Uncharacterized protein (wdr7), Danio rerio [A0A2R8QBE3]

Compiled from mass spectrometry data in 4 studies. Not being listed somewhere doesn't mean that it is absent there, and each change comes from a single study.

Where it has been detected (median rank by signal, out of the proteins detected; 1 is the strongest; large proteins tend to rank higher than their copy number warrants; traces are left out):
- larva | no. 1700 of 6000 (1 study)
- eye | no. 1800 of 2700 (1 study)
- embryo | no. 3900 of 7700 (1 study)
- larval trunk | no. 4500 of 6800 (1 study)